eno3 Beta-enolase, Danio rerio

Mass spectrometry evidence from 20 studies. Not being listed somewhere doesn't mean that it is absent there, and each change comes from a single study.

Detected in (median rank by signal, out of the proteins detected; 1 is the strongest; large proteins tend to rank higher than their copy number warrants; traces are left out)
ventricle | #20 of 5000 (1 study)
atrium | #33 of 5300 (1 study)
embryo | #42 of 2700 (4 studies, 30 to 1900)
heart atrium | #30 of 830 (1 study)
heart | #36 of 1200 (1 study)
larval trunk | #120 of 5700 (1 study)
endothelial cells | #79 of 2000 (1 study)
sperm | #130 of 4700 (1 study)
heart ventricle | #45 of 440 (1 study)
gut | #53 of 480 (1 study)
eye | #150 of 1700 (2 studies, 110 to 190)
larva | #340 of 3700 (2 studies, 92 to 600)
PAC2 cells | #530 of 6400 (1 study)
gastrointestinal tract | #320 of 1700 (1 study)

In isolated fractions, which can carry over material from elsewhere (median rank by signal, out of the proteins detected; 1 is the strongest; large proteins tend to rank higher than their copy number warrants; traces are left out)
skeletal muscle, mitochondria | #130 of 1100 (1 study)
heart ventricle, decellularized extracellular matrix | #88 of 360 (1 study)
heart ventricle, half-decellularized extracellular matrix | #100 of 370 (1 study)
lens, cortex | #480 of 1600 (1 study)

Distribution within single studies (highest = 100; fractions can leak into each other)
fractions of heart ventricle: whole 100, decellularized extracellular matrix 58, half-decellularized extracellular matrix 44